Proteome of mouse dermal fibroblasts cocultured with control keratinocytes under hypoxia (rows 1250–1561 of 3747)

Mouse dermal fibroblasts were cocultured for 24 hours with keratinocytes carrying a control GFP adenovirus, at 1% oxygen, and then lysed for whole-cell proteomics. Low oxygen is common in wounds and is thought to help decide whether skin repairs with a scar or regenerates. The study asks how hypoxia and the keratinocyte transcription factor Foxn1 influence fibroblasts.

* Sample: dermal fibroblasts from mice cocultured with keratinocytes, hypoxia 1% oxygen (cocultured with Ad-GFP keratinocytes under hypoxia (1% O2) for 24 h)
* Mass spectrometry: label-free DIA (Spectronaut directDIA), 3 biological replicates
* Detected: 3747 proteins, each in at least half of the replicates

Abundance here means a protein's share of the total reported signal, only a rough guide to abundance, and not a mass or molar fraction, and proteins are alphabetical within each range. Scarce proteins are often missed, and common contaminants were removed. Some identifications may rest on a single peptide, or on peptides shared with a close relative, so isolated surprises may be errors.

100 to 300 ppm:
gene name,protein
Aacs,Acetoacetyl-CoA synthetase
Acp2,Lysosomal acid phosphatase
Adh7,All-trans-retinol dehydrogenase [NAD(+)] ADH7
Adss2,Adenylosuccinate synthetase isozyme 2
Aifm1,"Apoptosis-inducing factor 1, mitochondrial"
Ampd3,AMP deaminase 3
Api5,Apoptosis inhibitor 5
Apool,MICOS complex subunit Mic27
C1qbp,"Complement component 1 Q subcomponent-binding protein, mitochondrial"
Cbr3,Carbonyl reductase [NADPH] 3
Ccdc80,Coiled-coil domain-containing protein 80
Chchd3,MICOS complex subunit Mic19
Comt,Catechol O-methyltransferase
Dek,Protein DEK
Derl1,Derlin-1
Eea1,Early endosome antigen 1
Efhd2,EF-hand domain-containing protein D2
Eif2a,Eukaryotic translation initiation factor 2A
Eif3m,Eukaryotic translation initiation factor 3 subunit M
Emc2,ER membrane protein complex subunit 2
Enah,Protein enabled homolog
Eny2,Transcription and mRNA export factor ENY2
Erh,Enhancer of rudimentary homolog
FAM120A,Constitutive coactivator of PPAR-gamma-like protein 1
Fis1,Mitochondrial fission 1 protein
Fkbp7,Peptidyl-prolyl cis-trans isomerase FKBP7
Flot1,Flotillin-1
Get3,ATPase GET3
Gmps,GMP synthase [glutamine-hydrolyzing]
Gnpda2,Glucosamine-6-phosphate deaminase 2
Grhpr,Glyoxylate reductase/hydroxypyruvate reductase
Gsr,"Glutathione reductase, mitochondrial"
Hsd17b10,3-hydroxyacyl-CoA dehydrogenase type-2
Icam1,Intercellular adhesion molecule 1
Ilf2,Interleukin enhancer-binding factor 2
Klc2,Kinesin light chain 2
Lamtor1,Ragulator complex protein LAMTOR1
Lamtor2,Ragulator complex protein LAMTOR2
Lnpep,Leucyl-cystinyl aminopeptidase
Lrrfip1,Leucine-rich repeat flightless-interacting protein 1
Luc7l2,Putative RNA-binding protein Luc7-like 2
Magoh,Protein mago nashi homolog
Map7d1,MAP7 domain-containing protein 1
Mat2a,S-adenosylmethionine synthase isoform type-2
Mcts1,Malignant T-cell-amplified sequence 1
Micos10,MICOS complex subunit Mic10
Myg1,MYG1 exonuclease
Ncstn,Nicastrin
Ndufa7,NADH dehydrogenase [ubiquinone] 1 alpha subcomplex subunit 7
Ndufa9,"NADH dehydrogenase [ubiquinone] 1 alpha subcomplex subunit 9, mitochondrial"
Ndufb10,NADH dehydrogenase [ubiquinone] 1 beta subcomplex subunit 10
Ndufs2,"NADH dehydrogenase [ubiquinone] iron-sulfur protein 2, mitochondrial"
Ndufs8,"NADH dehydrogenase [ubiquinone] iron-sulfur protein 8, mitochondrial"
Nhp2,H/ACA ribonucleoprotein complex subunit 2
Nolc1,Nucleolar and coiled-body phosphoprotein 1
Nsdhl,"Sterol-4-alpha-carboxylate 3-dehydrogenase, decarboxylating"
Oxsr1,Serine/threonine-protein kinase OSR1
Pawr,PRKC apoptosis WT1 regulator protein
Pfdn2,Prefoldin subunit 2
Pfn2,Profilin-2
Plpbp,Pyridoxal phosphate homeostasis protein
Plpp1,Phospholipid phosphatase 1
Ppp1r7,Protein phosphatase 1 regulatory subunit 7
Prelp,Prolargin
Psmd6,26S proteasome non-ATPase regulatory subunit 6
Psme1,Proteasome activator complex subunit 1
Ptbp3,Polypyrimidine tract-binding protein 3
Rab31,Ras-related protein Rab-31
Rab5b,Ras-related protein Rab-5B
Rangap1,Ran GTPase-activating protein 1
Rcn2,Reticulocalbin-2
Rdh11,Retinol dehydrogenase 11
Rpl22l1,Ribosomal protein eL22-like 1
Slc25a1,"Tricarboxylate transport protein, mitochondrial"
Slit3,Slit homolog 3 protein
Snrnp70,U1 small nuclear ribonucleoprotein 70 kDa
Soat1,Sterol O-acyltransferase 1
Srrm2,Serine/arginine repetitive matrix protein 2
Srrt,Serrate RNA effector molecule homolog
Stat3,Signal transducer and activator of transcription 3
Thrap3,Thyroid hormone receptor-associated protein 3
Tomm70,Mitochondrial import receptor subunit TOM70
Tubal3,Tubulin alpha chain-like 3
Ubxn1,UBX domain-containing protein 1
Ufd1,Ubiquitin recognition factor in ER-associated degradation protein 1
Ugt1a6,UDP-glucuronosyltransferase 1A6
Umps,Uridine 5'-monophosphate synthase
Upf1,Regulator of nonsense transcripts 1
Vps26b,Vacuolar protein sorting-associated protein 26B
Vps4b,Vacuolar protein sorting-associated protein 4B
Wdfy1,WD repeat and FYVE domain-containing protein 1

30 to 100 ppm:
symbol,protein name
Abcf1,ATP-binding cassette sub-family F member 1
Abi1,Abl interactor 1
Acaa1a,"3-ketoacyl-CoA thiolase A, peroxisomal"
Acadsb,"Short/branched chain specific acyl-CoA dehydrogenase, mitochondrial"
Acat2,"Acetyl-CoA acetyltransferase, cytosolic"
Acin1,Apoptotic chromatin condensation inducer in the nucleus
Actl6a,Actin-like protein 6A
Acyp1,Acylphosphatase-1
Agps,"Alkyldihydroxyacetonephosphate synthase, peroxisomal"
Ak4,"Adenylate kinase 4, mitochondrial"
Antxr1,Anthrax toxin receptor 1
Anxa8,Annexin A8
Ap3s1,AP-3 complex subunit sigma-1
Apbb1ip,Amyloid beta A4 precursor protein-binding family B member 1-interacting protein
Apeh,Acylamino-acid-releasing enzyme
Arhgef2,Rho guanine nucleotide exchange factor 2
Atp2b4,Plasma membrane calcium-transporting ATPase 4
Atp6v1c1,V-type proton ATPase subunit C 1
Atp6v1d,V-type proton ATPase subunit D
Atp6v1h,V-type proton ATPase subunit H
Atxn2l,Ataxin-2-like protein
Bag2,BAG family molecular chaperone regulator 2
Bmp1,Bone morphogenetic protein 1
Bpgm,Bisphosphoglycerate mutase
Camk2g,Calcium/calmodulin-dependent protein kinase type II subunit gamma
Capn1,Calpain-1 catalytic subunit
Carhsp1,Calcium-regulated heat stable protein 1
Cbx1,Chromobox protein homolog 1
Cd248,Endosialin
Cd9,CD9 antigen
Cdh11,Cadherin-11
Chtop,Chromatin target of PRMT1 protein
Cisd2,CDGSH iron-sulfur domain-containing protein 2
Clint1,Clathrin interactor 1
Cmtm7,CKLF-like MARVEL transmembrane domain-containing protein 7
Col4a2,Collagen alpha-2(IV) chain
Cope,Coatomer subunit epsilon
Cops2,COP9 signalosome complex subunit 2
Cops3,COP9 signalosome complex subunit 3
Cops4,COP9 signalosome complex subunit 4
Cops5,COP9 signalosome complex subunit 5
Csde1,Cold shock domain-containing protein E1
Csnk2a1,Casein kinase II subunit alpha
Csnk2b,Casein kinase II subunit beta
Cst3,Cystatin-C
Cul3,Cullin-3
Cybc1,Cytochrome b-245 chaperone 1
Cyp4b1,Cytochrome P450 4B1
Dbi,Acyl-CoA-binding protein
Dcakd,Dephospho-CoA kinase domain-containing protein
Dclk1,Serine/threonine-protein kinase DCLK1
Ddx21,Nucleolar RNA helicase 2
Dhfr,Dihydrofolate reductase
Dhrs7,Dehydrogenase/reductase SDR family member 7
Dkc1,H/ACA ribonucleoprotein complex subunit DKC1
Dnaja1,DnaJ homolog subfamily A member 1
Dnajc3,DnaJ homolog subfamily C member 3
Dynll1,"Dynein light chain 1, cytoplasmic"
Echs1,"Enoyl-CoA hydratase, mitochondrial"
Edf1,Endothelial differentiation-related factor 1
Eftud2,116 kDa U5 small nuclear ribonucleoprotein component
Egfr,Epidermal growth factor receptor
Ehd4,EH domain-containing protein 4
Eif5b,Eukaryotic translation initiation factor 5B
Elovl1,Very long chain fatty acid elongase 1
Emc1,ER membrane protein complex subunit 1
Emc8,ER membrane protein complex subunit 8
Emilin1,EMILIN-1
Faf2,FAS-associated factor 2
Farsa,Phenylalanine--tRNA ligase alpha subunit
Fkbp5,Peptidyl-prolyl cis-trans isomerase FKBP5
Gar1,H/ACA ribonucleoprotein complex subunit 1
Gart,Trifunctional purine biosynthetic protein adenosine-3
Gbe1,"1,4-alpha-glucan-branching enzyme"
Glod4,Glyoxalase domain-containing protein 4
Gmppa,Mannose-1-phosphate guanylyltransferase regulatory subunit alpha
Gmppb,Mannose-1-phosphate guanylyltransferase catalytic subunit beta
Gnaq,Guanine nucleotide-binding protein G(q) subunit alpha
Golt1b,Vesicle transport protein GOT1B
Gpnmb,Transmembrane glycoprotein NMB
Gpx4,Phospholipid hydroperoxide glutathione peroxidase GPX4
Grb2,Growth factor receptor-bound protein 2
Grem1,Gremlin-1
Grem2,Gremlin-2
Gsk3b,Glycogen synthase kinase-3 beta
Gss,Glutathione synthetase
Hcfc1,Host cell factor 1
Hdgfl2,Hepatoma-derived growth factor-related protein 2
Hectd1,E3 ubiquitin-protein ligase HECTD1
Hibadh,"3-hydroxyisobutyrate dehydrogenase, mitochondrial"
Hnrnpll,Heterogeneous nuclear ribonucleoprotein L-like
Hnrnpul1,Heterogeneous nuclear ribonucleoprotein U-like protein 1
Htatip2,Protein HTATIP2
Ifi202,Interferon-activable protein 202
Ist1,IST1 homolog
Itgb5,Integrin beta-5
Kif15,Kinesin-like protein KIF15
Klc1,Kinesin light chain 1
Kpna3,Importin subunit alpha-4
Lamb1,Laminin subunit beta-1
Lamtor3,Ragulator complex protein LAMTOR3
Lbr,Delta(14)-sterol reductase LBR
Lgals3bp,Galectin-3-binding protein
Lmf2,Lipase maturation factor 2
Lsm6,U6 snRNA-associated Sm-like protein LSm6
Ly6a,Lymphocyte antigen 6A-2/6E-1
Macroh2a2,Core histone macro-H2A.2
Man2a1,Alpha-mannosidase 2
Man2b2,Epididymis-specific alpha-mannosidase
Map6,Microtubule-associated protein 6
Mapk10/Mapk9,Mitogen-activated protein kinase 10
Memo1,Protein MEMO1
Metap1,Methionine aminopeptidase 1
Mmp14,Matrix metalloproteinase-14
Mogs,Mannosyl-oligosaccharide glucosidase
Mtap,S-methyl-5'-thioadenosine phosphorylase
Mtarc2,Mitochondrial amidoxime reducing component 2
Myh7,Myosin-7
Mylk,"Myosin light chain kinase, smooth muscle"
Nckap1,Nck-associated protein 1
Ndufa2,NADH dehydrogenase [ubiquinone] 1 alpha subcomplex subunit 2
Ndufb11,"NADH dehydrogenase [ubiquinone] 1 beta subcomplex subunit 11, mitochondrial"
Ndufb4,NADH dehydrogenase [ubiquinone] 1 beta subcomplex subunit 4
Ndufs7,"NADH dehydrogenase [ubiquinone] iron-sulfur protein 7, mitochondrial"
Ndufv1,"NADH dehydrogenase [ubiquinone] flavoprotein 1, mitochondrial"
Nedd8,Ubiquitin-like protein NEDD8
Nfic,Nuclear factor 1 C-type
Nherf1,Na(+)/H(+) exchange regulatory cofactor NHE-RF1
Nqo1,NAD(P)H dehydrogenase [quinone] 1
Nsun2,RNA cytosine C(5)-methyltransferase NSUN2
Nt5e,5'-nucleotidase
P3h4,Endoplasmic reticulum protein SC65
Pacsin2,Protein kinase C and casein kinase substrate in neurons protein 2
Pcolce,Procollagen C-endopeptidase enhancer 1
Pdlim2,PDZ and LIM domain protein 2
Pdxdc1,Pyridoxal-dependent decarboxylase domain-containing protein 1
Pfas,Phosphoribosylformylglycinamidine synthase
Pgm3,Phosphoacetylglucosamine mutase
Pgp,Glycerol-3-phosphate phosphatase
Phf5a,PHD finger-like domain-containing protein 5A
Plaa,Phospholipase A-2-activating protein
Plbd2,Putative phospholipase B-like 2
Plscr3,Phospholipid scramblase 3
Plxnb2,Plexin-B2
Postn,Periostin
Ppfibp1,Liprin-beta-1
Ppid,Peptidyl-prolyl cis-trans isomerase D
Ppil1,Peptidyl-prolyl cis-trans isomerase-like 1
Ppp3ca,Protein phosphatase 3 catalytic subunit alpha
Prkaca,cAMP-dependent protein kinase catalytic subunit alpha
Prrc2c,Protein PRRC2C
Psen1,Presenilin-1
Ptpn11,Tyrosine-protein phosphatase non-receptor type 11
Pycr1,"Pyrroline-5-carboxylate reductase 1, mitochondrial"
Q8C3W1,Uncharacterized protein C1orf198 homolog
Rab10,Ras-related protein Rab-10
Rabac1,Prenylated Rab acceptor protein 1
Rap2a,Ras-related protein Rap-2a
Rbms3,"RNA-binding motif, single-stranded-interacting protein 3"
Rbpms,RNA-binding protein with multiple splicing
Rfc3,Replication factor C subunit 3
Rftn1,Raftlin
Rraga,Ras-related GTP-binding protein A
RTRAF,"RNA transcription, translation and transport factor protein"
Safb,Scaffold attachment factor B1
Sbds,Ribosome maturation protein SBDS
Scfd1,Sec1 family domain-containing protein 1
Sdf2,Stromal cell-derived factor 2
Sdhc,"Succinate dehydrogenase cytochrome b560 subunit, mitochondrial"
Sec62,Translocation protein SEC62
Serpinb2,"Plasminogen activator inhibitor 2, macrophage"
Serpinb5,Serpin B5
Sf3a1,Splicing factor 3A subunit 1
Sf3a3,Splicing factor 3A subunit 3
Sfxn1,Sideroflexin-1
Sh3glb1,Endophilin-B1
Slc25a12,"Electrogenic aspartate/glutamate antiporter SLC25A12, mitochondrial"
Slc44a2,Choline transporter-like protein 2
Slc7a6,Y+L amino acid transporter 2
Slmap,Sarcolemmal membrane-associated protein
Snap23,Synaptosomal-associated protein 23
Snrnp200,U5 small nuclear ribonucleoprotein 200 kDa helicase
Sntb2,Beta-2-syntrophin
Snx18,Sorting nexin-18
Snx4,Sorting nexin-4
Sorbs3,Vinexin
Sra1,Steroid receptor RNA activator 1
Srp14,Signal recognition particle 14 kDa protein
Srp54,Signal recognition particle subunit SRP54
Srp9,Signal recognition particle 9 kDa protein
Srpra,Signal recognition particle receptor subunit alpha
Ssrp1,FACT complex subunit SSRP1
Stom,Stomatin
Tax1bp3,Tax1-binding protein 3
Tes,Testin
Thop1,Thimet oligopeptidase
Timp3,Metalloproteinase inhibitor 3
Tm9sf4,Transmembrane 9 superfamily member 4
Tmem14c,Transmembrane protein 14C
Tmx1,Thioredoxin-related transmembrane protein 1
Top1,DNA topoisomerase 1
Top2b,DNA topoisomerase 2-beta
Tpr,Nucleoprotein TPR
Tram1,Translocating chain-associated membrane protein 1
Trap1,"Heat shock protein 75 kDa, mitochondrial"
Trip6,Thyroid receptor-interacting protein 6
Tsn,Translin
Tspan31,Tetraspanin-31
Tspan4,Tetraspanin-4
Tspo,Translocator protein
Uba6,Ubiquitin-like modifier-activating enzyme 6
Ube2z,Ubiquitin-conjugating enzyme E2 Z
Uqcrfs1,"Cytochrome b-c1 complex subunit Rieske, mitochondrial"
Usp9x,Ubiquitin carboxyl-terminal hydrolase 9X
Vbp1,Prefoldin subunit 3
Wbp2,WW domain-binding protein 2
Wls,Protein wntless homolog
Yif1b,Protein YIF1B
Ykt6,Synaptobrevin homolog YKT6
Ythdf3,YTH domain-containing family protein 3
Znf207,BUB3-interacting and GLEBS motif-containing protein ZNF207